== VIT_11s0052g00660 – Glucose-6-phosphate 1-epimerase, Vitis vinifera ==

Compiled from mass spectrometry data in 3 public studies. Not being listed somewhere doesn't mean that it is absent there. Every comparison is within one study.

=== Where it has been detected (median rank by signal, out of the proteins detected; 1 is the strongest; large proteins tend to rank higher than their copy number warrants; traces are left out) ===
berry mesocarp  #750 of 1400 (1 study)
berry skin (Vitis vinifera with Vitis berlandieri with Vitis riparia)  #670 of 1000 (1 study)
berry skin  #680 of 1000 (1 study)
young leaf (Vitis vinifera with Grapevine red blotch virus)  #1300 of 2400 (1 study)
young leaf  #1300 of 2400 (1 study)
leaf  #1400 of 2300 (1 study)
leaf petiole (Vitis vinifera with Grapevine red blotch virus)  #1800 of 4000 (1 study)
leaf petiole  #2000 of 3900 (1 study)
leaf (Vitis vinifera with Grapevine red blotch virus)  #1900 of 3000 (1 study)

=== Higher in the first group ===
post-veraison vs pre-veraison, in berry mesocarp of Niagara Rosada grapevine: 1.6x (n=3)